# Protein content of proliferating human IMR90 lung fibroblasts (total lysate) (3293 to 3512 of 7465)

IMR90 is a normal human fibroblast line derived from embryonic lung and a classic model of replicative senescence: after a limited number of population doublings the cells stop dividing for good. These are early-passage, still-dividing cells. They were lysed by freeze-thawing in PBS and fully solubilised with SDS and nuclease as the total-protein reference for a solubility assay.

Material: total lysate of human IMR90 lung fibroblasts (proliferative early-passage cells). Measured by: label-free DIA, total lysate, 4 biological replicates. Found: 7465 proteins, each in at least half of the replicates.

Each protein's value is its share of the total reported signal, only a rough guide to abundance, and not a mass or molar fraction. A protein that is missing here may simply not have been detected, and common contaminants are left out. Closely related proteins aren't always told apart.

| gene | protein id | description | amount (ppm) |
| --- | --- | --- | --- |
| FSD1 | Q9BTV5 | Fibronectin type III and SPRY domain-containing protein 1 | 73 |
| XPO6 | Q96QU8 | Exportin-6 | 73 |
| MFF | Q9GZY8 | Mitochondrial fission factor | 72 |
| SECISBP2L | Q93073 | Selenocysteine insertion sequence-binding protein 2-like | 72 |
| NEK9 | Q8TD19 | Serine/threonine-protein kinase Nek9 | 72 |
| KIAA0513 | O60268 | Uncharacterized protein KIAA0513 | 72 |
| DIS3 | Q9Y2L1 | Exosome complex exonuclease RRP44 | 72 |
| PRKRA | O75569 | Interferon-inducible double-stranded RNA-dependent protein kinase activator A | 72 |
| CWC22 | Q9HCG8 | Pre-mRNA-splicing factor CWC22 homolog | 72 |
| NUDT19 | A8MXV4 | Acyl-coenzyme A diphosphatase NUDT19 | 72 |
| RRP1B | Q14684 | Ribosomal RNA processing protein 1 homolog B | 72 |
| ASB3 | Q9Y575 | Ankyrin repeat and SOCS box protein 3 | 72 |
| MED29 | Q9NX70 | Mediator of RNA polymerase II transcription subunit 29 | 72 |
| TMEM231 | Q9H6L2 | Transmembrane protein 231 | 72 |
| CLEC14A | Q86T13 | C-type lectin domain family 14 member A | 72 |
| RTF2 | Q9BY42 | Replication termination factor 2 | 72 |
| URI1 | O94763 | Unconventional prefoldin RPB5 interactor 1 | 72 |
| STEAP2 | Q8NFT2 | Metalloreductase STEAP2 | 72 |
| APH1A | Q96BI3 | Gamma-secretase subunit APH-1A | 72 |
| SERPINB7 | O75635 | Serpin B7 | 72 |
| CLN5 | O75503 | Bis(monoacylglycero)phosphate synthase CLN5 | 72 |
| NKTR | P30414 | NK-tumor recognition protein | 72 |
| COPG2 | Q9UBF2 | Coatomer subunit gamma-2 | 72 |
| CPSF1 | Q10570 | Cleavage and polyadenylation specificity factor subunit 1 | 72 |
| PXMP2 | Q9NR77 | Peroxisomal membrane protein 2 | 72 |
| CIP2A | Q8TCG1 | Protein CIP2A | 72 |
| NADSYN1 | Q6IA69 | Glutamine-dependent NAD(+) synthetase | 72 |
| NUP85 | Q9BW27 | Nuclear pore complex protein Nup85 | 72 |
| RIDA | P52758 | 2-iminobutanoate/2-iminopropanoate deaminase | 72 |
| STK4 | Q13043 | Serine/threonine-protein kinase 4 | 72 |
| NUP160 | Q12769 | Nuclear pore complex protein Nup160 | 72 |
| DECR2 | Q9NUI1 | Peroxisomal 2,4-dienoyl-CoA reductase [(3E)-enoyl-CoA-producing] | 72 |
| SPRYD7 | Q5W111 | SPRY domain-containing protein 7 | 72 |
| ARMC1 | Q9NVT9 | Armadillo repeat-containing protein 1 | 72 |
| NDUFAF2 | Q8N183 | NADH dehydrogenase [ubiquinone] 1 alpha subcomplex assembly factor 2 | 72 |
| CDH2 | P19022 | Cadherin-2 | 72 |
| SLC67A1 | Q96BI1 | Solute carrier family 67 member A1 | 71 |
| CLP1 | Q92989 | Polyribonucleotide 5'-hydroxyl-kinase Clp1 | 71 |
| SOS1 | Q07889 | Son of sevenless homolog 1 | 71 |
| KDM1A | O60341 | Lysine-specific histone demethylase 1A | 71 |
| CCAR1 | Q8IX12 | Cell division cycle and apoptosis regulator protein 1 | 71 |
| SCFD2 | Q8WU76 | Sec1 family domain-containing protein 2 | 71 |
| UBE2L6 | O14933 | Ubiquitin/ISG15-conjugating enzyme E2 L6 | 71 |
| PODXL | O00592 | Podocalyxin | 71 |
| CTTNBP2NL | Q9P2B4 | CTTNBP2 N-terminal-like protein | 71 |
| DOCK7 | Q96N67 | Dedicator of cytokinesis protein 7 | 71 |
| SEC63 | Q9UGP8 | Translocation protein SEC63 homolog | 71 |
| UBE2S | Q16763 | Ubiquitin-conjugating enzyme E2 S | 71 |
| CORO2A | Q92828 | Coronin-2A | 71 |
| PACSIN3 | Q9UKS6 | Protein kinase C and casein kinase substrate in neurons protein 3 | 71 |
| POLR2A | P24928 | DNA-directed RNA polymerase II subunit RPB1 | 71 |
| FYTTD1 | Q96QD9 | UAP56-interacting factor | 71 |
| AUH | Q13825 | Methylglutaconyl-CoA hydratase, mitochondrial | 71 |
| PFDN4 | Q9NQP4 | Prefoldin subunit 4 | 71 |
| ATP6V1H | Q9UI12 | V-type proton ATPase subunit H | 71 |
| RPS6KA3 | P51812 | Ribosomal protein S6 kinase alpha-3 | 71 |
| DERA | Q9Y315 | Deoxyribose-phosphate aldolase | 71 |
| NEDD4 | P46934 | E3 ubiquitin-protein ligase NEDD4 | 71 |
| C1orf50 | Q9BV19 | Uncharacterized protein C1orf50 | 71 |
| PCTP | Q9UKL6 | Phosphatidylcholine transfer protein | 70 |
| ACAA1 | P09110 | 3-ketoacyl-CoA thiolase, peroxisomal | 70 |
| USP22 | Q9UPT9 | Ubiquitin carboxyl-terminal hydrolase 22 | 70 |
| CLNS1A | P54105 | Methylosome subunit pICln | 70 |
| SLC25A12 | O75746 | Electrogenic aspartate/glutamate antiporter SLC25A12, mitochondrial | 70 |
| NOTCH2 | Q04721 | Neurogenic locus notch homolog protein 2 | 70 |
| ADO | Q96SZ5 | 2-aminoethanethiol dioxygenase | 70 |
| VTI1A | Q96AJ9 | Vesicle transport through interaction with t-SNAREs homolog 1A | 70 |
| DIAPH3 | Q9NSV4 | Protein diaphanous homolog 3 | 70 |
| PPFIBP1 | Q86W92 | Liprin-beta-1 | 70 |
| LRRC8E | Q6NSJ5 | Volume-regulated anion channel subunit LRRC8E | 70 |
| DYM | Q7RTS9 | Dymeclin | 70 |
| SRGAP1 | Q7Z6B7 | SLIT-ROBO Rho GTPase-activating protein 1 | 70 |
| RETSAT | Q6NUM9 | All-trans-retinol 13,14-reductase | 70 |
| ECM1 | Q16610 | Extracellular matrix protein 1 | 70 |
| CLUH | A0A494C0R8 | Clustered mitochondria protein homolog | 70 |
| MAP7D1 | Q3KQU3 | MAP7 domain-containing protein 1 | 70 |
| ZNF326 | Q5BKZ1 | DBIRD complex subunit ZNF326 | 70 |
| FMR1 | Q06787 | Fragile X messenger ribonucleoprotein 1 | 70 |
| PPP4R3B | Q5MIZ7 | Serine/threonine-protein phosphatase 4 regulatory subunit 3B | 70 |
| PPM1A | P35813 | Protein phosphatase 1A | 70 |
| WDR76 | Q9H967 | WD repeat-containing protein 76 | 70 |
| HS1BP3 | Q53T59 | HCLS1-binding protein 3 | 70 |
| MAN1B1 | Q9UKM7 | Endoplasmic reticulum mannosyl-oligosaccharide 1,2-alpha-mannosidase | 70 |
| WDR26 | A0A499FIZ0 | WD repeat-containing protein 26 | 70 |
| NUMBL | Q9Y6R0 | Numb-like protein | 70 |
| SEC14L2 | O76054 | SEC14-like protein 2 | 70 |
| NUBP2 | Q9Y5Y2 | Cytosolic Fe-S cluster assembly factor NUBP2 | 70 |
| KIF4A | O95239 | Chromosome-associated kinesin KIF4A | 70 |
| LACTB2 | Q53H82 | Endoribonuclease LACTB2 | 69 |
| PHAX | Q9H814 | Phosphorylated adapter RNA export protein | 69 |
| NOC4L | Q9BVI4 | Nucleolar complex protein 4 homolog | 69 |
| SEL1L | Q9UBV2 | Protein sel-1 homolog 1 | 69 |
| COG8 | Q96MW5 | Conserved oligomeric Golgi complex subunit 8 | 69 |
| SCAP | Q12770 | Sterol regulatory element-binding protein cleavage-activating protein | 69 |
| SUPT6H | Q7KZ85 | Transcription elongation factor SPT6 | 69 |
| MAD1L1 | Q9Y6D9 | Mitotic spindle assembly checkpoint protein MAD1 | 69 |
| KLHL22 | Q53GT1 | Kelch-like protein 22 | 69 |
| OSBPL9 | Q96SU4 | Oxysterol-binding protein-related protein 9 | 69 |
| NMRAL1 | Q9HBL8 | NmrA-like family domain-containing protein 1 | 69 |
| MXRA7 | P84157 | Matrix-remodeling-associated protein 7 | 69 |
| RIN1 | Q13671 | Ras and Rab interactor 1 | 69 |
| CTDP1 | Q9Y5B0 | RNA polymerase II subunit A C-terminal domain phosphatase | 69 |
| XPNPEP3 | Q9NQH7 | Xaa-Pro aminopeptidase 3 | 69 |
| GGCX | P38435 | Vitamin K-dependent gamma-carboxylase | 69 |
| DDX19A | Q9NUU7 | ATP-dependent RNA helicase DDX19A | 69 |
| TARS2 | Q9BW92 | Threonine--tRNA ligase, mitochondrial | 69 |
| YPEL5 | P62699 | Protein yippee-like 5 | 69 |
| WDR13 | Q9H1Z4 | WD repeat-containing protein 13 | 69 |
| KLC2 | Q9H0B6 | Kinesin light chain 2 | 69 |
| PLCXD1 | Q9NUJ7 | PI-PLC X domain-containing protein 1 | 69 |
| TAOK2 | Q9UL54 | Serine/threonine-protein kinase TAO2 | 69 |
| POGK | Q9P215 | Pogo transposable element with KRAB domain | 69 |
| FXN | Q16595 | Frataxin, mitochondrial | 69 |
| WDR70 | Q9NW82 | WD repeat-containing protein 70 | 69 |
| NAGA | P17050 | Alpha-N-acetylgalactosaminidase | 69 |
| NARS2 | Q96I59 | Asparaginyl-tRNA synthetase | 69 |
| THYN1 | Q9P016 | Thymocyte nuclear protein 1 | 69 |
| ASCC3 | Q8N3C0 | Activating signal cointegrator 1 complex subunit 3 | 69 |
| NUCB2 | P80303 | Nucleobindin-2 | 69 |
| COG4 | Q9H9E3 | Conserved oligomeric Golgi complex subunit 4 | 69 |
| IFRD2 | Q12894 | Interferon-related developmental regulator 2 | 69 |
| NUDCD1 | Q96RS6 | NudC domain-containing protein 1 | 69 |
| PHKG2 | P15735 | Phosphorylase b kinase gamma catalytic chain, liver/testis isoform | 69 |
| PTEN | P60484 | Phosphatidylinositol 3,4,5-trisphosphate 3-phosphatase and dual-specificity protein phosphatase PTEN | 69 |
| HCFC2 | Q9Y5Z7 | Host cell factor 2 | 69 |
| HIP1 | O00291 | Huntingtin-interacting protein 1 | 69 |
| SETD3 | Q86TU7 | Actin-histidine N-methyltransferase | 69 |
| PAFAH2 | Q99487 | Platelet-activating factor acetylhydrolase 2, cytoplasmic | 68 |
| STRN3 | Q13033 | Striatin-3 | 68 |
| ENPP1 | P22413 | Ectonucleotide pyrophosphatase/phosphodiesterase family member 1 | 68 |
| POGLUT1 | Q8NBL1 | Protein O-glucosyltransferase 1 | 68 |
| CHERP | Q8IWX8 | Calcium homeostasis endoplasmic reticulum protein | 68 |
| ITM2B | Q9Y287 | Integral membrane protein 2B | 68 |
| NUDT3 | O95989 | Diphosphoinositol polyphosphate phosphohydrolase 1 | 68 |
| TNFAIP8 | O95379 | Tumor necrosis factor alpha-induced protein 8 | 68 |
| PAIP2 | Q9BPZ3 | Polyadenylate-binding protein-interacting protein 2 | 68 |
| MFSD8 | Q8NHS3 | Major facilitator superfamily domain-containing protein 8 | 68 |
| EPHB4 | P54760 | Ephrin type-B receptor 4 | 68 |
| ITGB3 | P05106 | Integrin beta-3 | 68 |
| G6PC3 | Q9BUM1 | Glucose-6-phosphatase 3 | 68 |
| BTBD1 | Q9H0C5 | BTB/POZ domain-containing protein 1 | 68 |
| RBM25 | P49756 | RNA-binding protein 25 | 68 |
| DARS2 | Q6PI48 | Aspartate--tRNA ligase, mitochondrial | 68 |
| SURF1 | Q15526 | Surfeit locus protein 1 | 68 |
| SPOUT1 | Q5T280 | 28S rRNA (uridine-N(3))-methyltransferase | 68 |
| TMEM39B | Q9GZU3 | Transmembrane protein 39B | 68 |
| SELENOT | P62341 | Thioredoxin reductase-like selenoprotein T | 68 |
| UTP11 | Q9Y3A2 | Probable U3 small nucleolar RNA-associated protein 11 | 68 |
| TSKU | Q8WUA8 | Tsukushi | 68 |
| HTRA2 | O43464 | Serine protease HTRA2, mitochondrial | 68 |
| UTP18 | Q9Y5J1 | U3 small nucleolar RNA-associated protein 18 homolog | 68 |
| LENG8 | Q96PV6 | Leukocyte receptor cluster member 8 | 68 |
| HCFC1 | P51610 | Host cell factor 1 | 68 |
| ERAP1 | Q9NZ08 | Endoplasmic reticulum aminopeptidase 1 | 68 |
| GADD45GIP1 | Q8TAE8 | Large ribosomal subunit protein mL64 | 68 |
| DOLK | Q9UPQ8 | Dolichol kinase | 68 |
| CHMP6 | Q96FZ7 | Charged multivesicular body protein 6 | 68 |
| VMA21 | Q3ZAQ7 | Vacuolar ATPase assembly integral membrane protein VMA21 | 68 |
| SMPD4 | Q9NXE4 | Sphingomyelin phosphodiesterase 4 | 67 |
| RPAP3 | Q9H6T3 | RNA polymerase II-associated protein 3 | 67 |
| TMEM167B | Q9NRX6 | Protein kish-B | 67 |
| PPP4R3A | Q6IN85 | Serine/threonine-protein phosphatase 4 regulatory subunit 3A | 67 |
| KIF11 | P52732 | Kinesin-like protein KIF11 | 67 |
| KLHL36 | Q8N4N3 | Kelch-like protein 36 | 67 |
| MPI | P34949 | Mannose-6-phosphate isomerase | 67 |
| LYPLAL1 | Q5VWZ2 | Lysophospholipase-like protein 1 | 67 |
| ACSL1 | P33121 | Long-chain-fatty-acid--CoA ligase 1 | 67 |
| WDR46 | O15213 | WD repeat-containing protein 46 | 67 |
| SLC4A7 | Q9Y6M7 | Sodium bicarbonate cotransporter 3 | 67 |
| PRPF40A | O75400 | Pre-mRNA-processing factor 40 homolog A | 67 |
| GPT2 | Q8TD30 | Alanine aminotransferase 2 | 67 |
| TGFBI | Q15582 | Transforming growth factor-beta-induced protein ig-h3 | 67 |
| RNF185 | Q96GF1 | E3 ubiquitin-protein ligase RNF185 | 67 |
| PKD2 | Q13563 | Polycystin-2 | 67 |
| DPP9 | Q86TI2 | Dipeptidyl peptidase 9 | 67 |
| BCAR1 | P56945 | Breast cancer anti-estrogen resistance protein 1 | 67 |
| GPD1L | Q8N335 | Glycerol-3-phosphate dehydrogenase 1-like protein | 67 |
| LRP12 | Q9Y561 | Low-density lipoprotein receptor-related protein 12 | 67 |
| CBLB | Q13191 | E3 ubiquitin-protein ligase CBL-B | 67 |
| RND3 | P61587 | Rho-related GTP-binding protein RhoE | 67 |
| SGSH | P51688 | N-sulphoglucosamine sulphohydrolase | 67 |
| USP9X | Q93008 | Ubiquitin carboxyl-terminal hydrolase 9X | 67 |
| SRSF4 | Q08170 | Serine/arginine-rich splicing factor 4 | 67 |
| LAS1L | Q9Y4W2 | Ribosomal biogenesis protein LAS1L | 67 |
| CLK2 | P49760 | Dual specificity protein kinase CLK2 | 67 |
| RECK | O95980 | Reversion-inducing cysteine-rich protein with Kazal motifs | 67 |
| TNFRSF1A | P19438 | Tumor necrosis factor receptor superfamily member 1A | 67 |
| WTAP | Q15007 | Pre-mRNA-splicing regulator WTAP | 67 |
| CPT2 | P23786 | Carnitine O-palmitoyltransferase 2, mitochondrial | 67 |
| ALDH1L1 | O75891 | Cytosolic 10-formyltetrahydrofolate dehydrogenase | 67 |
| MRPS30 | Q9NP92 | Large ribosomal subunit protein mL65 | 67 |
| ALG5 | Q9Y673 | Dolichyl-phosphate beta-glucosyltransferase | 67 |
| LHFPL6 | Q9Y693 | LHFPL tetraspan subfamily member 6 protein | 67 |
| EXOC1 | Q9NV70 | Exocyst complex component 1 | 67 |
| AHCYL1 | O43865 | S-adenosylhomocysteine hydrolase-like protein 1 | 67 |
| CAST | P20810 | Calpastatin | 67 |
| IMPDH1 | P20839 | Inosine-5'-monophosphate dehydrogenase 1 | 66 |
| APOBEC3B | Q9UH17 | DNA dC->dU-editing enzyme APOBEC-3B | 66 |
| COX18 | Q8N8Q8 | Cytochrome c oxidase assembly protein COX18, mitochondrial | 66 |
| FIRRM | Q9NSG2 | FIGNL1-interacting regulator of recombination and mitosis | 66 |
| CCDC6 | Q16204 | Coiled-coil domain-containing protein 6 | 66 |
| ACADSB | P45954 | Short/branched chain specific acyl-CoA dehydrogenase, mitochondrial | 66 |
| ORC5 | O43913 | Origin recognition complex subunit 5 | 66 |
| DBT | P11182 | Lipoamide acyltransferase component of branched-chain alpha-keto acid dehydrogenase complex, mitochondrial | 66 |
| TGFB2 | P61812 | Transforming growth factor beta-2 proprotein | 66 |
| NUDT16L1 | Q9BRJ7 | Tudor-interacting repair regulator protein | 66 |
| CNOT9 | Q92600 | CCR4-NOT transcription complex subunit 9 | 66 |
| NOC3L | Q8WTT2 | Nucleolar complex protein 3 homolog | 66 |
| GYG1 | P46976 | Glycogenin-1 | 66 |
| HIP1R | O75146 | Huntingtin-interacting protein 1-related protein | 66 |
| RABGEF1 | Q9UJ41 | Rab5 GDP/GTP exchange factor | 66 |
| SLC7A2 | P52569 | Cationic amino acid transporter 2 | 66 |
| IMP3 | Q9NV31 | U3 small nucleolar ribonucleoprotein protein IMP3 | 66 |
| P3H2 | Q8IVL5 | Prolyl 3-hydroxylase 2 | 66 |
| LRRC8C | Q8TDW0 | Volume-regulated anion channel subunit LRRC8C | 66 |
| TUBGCP2 | Q9BSJ2 | Gamma-tubulin complex component 2 | 66 |
| AAK1 | A0A096LP25 | AP2-associated protein kinase 1 | 66 |
| TRIM16 | O95361 | Tripartite motif-containing protein 16 | 66 |
| SLC17A5 | Q9NRA2 | Sialin | 66 |
| WIZ | O95785 | Protein Wiz | 66 |